Sp140l2 (Sp140 nuclear body protein like 2), Mus musculus

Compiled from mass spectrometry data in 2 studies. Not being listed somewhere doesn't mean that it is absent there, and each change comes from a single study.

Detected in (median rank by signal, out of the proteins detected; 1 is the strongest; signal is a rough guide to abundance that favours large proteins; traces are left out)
  mini-oocytes: #2400 of 6000 (1 study)
  full-grown oocytes: #2800 of 4200 (1 study)

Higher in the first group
  immortalized bone marrow-derived macrophages (iBMDMs) from mouse; LPS (200 ng/ml, 8 h) vs untreated: 2-fold (n=4)
  oocyte-like cells (mini-oocytes) induced in culture from mouse embryonic stem cells vs fully grown oocytes collected from ovaries of mice; 4F mini-oocytes (day 21) vs in vivo fully grown oocytes: 2.2-fold (n=3)